**VPS52 (Vacuolar protein sorting-associated protein 52), Saccharomyces cerevisiae [P39904]**

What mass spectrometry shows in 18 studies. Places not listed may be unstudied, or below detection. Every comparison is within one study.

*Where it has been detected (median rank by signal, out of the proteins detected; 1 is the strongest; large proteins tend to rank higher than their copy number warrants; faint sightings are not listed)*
cultured cells  no. 2500 of 4100 (16 studies, middle half 2400 to 2700)

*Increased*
ethanol vs glucose as carbon source, wild type, in Saccharomyces cerevisiae cells: quantified only in WT ethanol (n=4)

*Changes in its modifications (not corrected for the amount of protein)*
S51 phosphorylation (P39904): 8 days of starvation vs exponential growth, both untreated, in Saccharomyces cerevisiae cells grown in SD medium: 7× higher (n=3)